# PPP2R2A Serine/threonine-protein phosphatase 2A 55 kDa regulatory subunit B, Gallus gallus [A0A8V0YZY5]

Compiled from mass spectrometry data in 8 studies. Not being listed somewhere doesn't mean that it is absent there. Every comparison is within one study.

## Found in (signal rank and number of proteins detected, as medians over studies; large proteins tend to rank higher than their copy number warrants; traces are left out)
• midbrain — #280 of 5800 (1 study)
• brain — #660 of 6300 (1 study)
• chondrogenic micromass culture — #800 of 5900 (1 study)
• DT40 cells — #1300 of 5100 (2 studies, 1000 to 1500)
• bursa of Fabricius (Gallus gallus with Reticuloendotheliosis virus) — #1500 of 5600 (1 study)
• embryonic fibroblasts — #1100 of 2300 (1 study)
• liver — #2900 of 5300 (1 study)

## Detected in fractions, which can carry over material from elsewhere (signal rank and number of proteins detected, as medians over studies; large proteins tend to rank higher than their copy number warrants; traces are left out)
• DT40 cells, chromatin — #1500 of 5700 (1 study)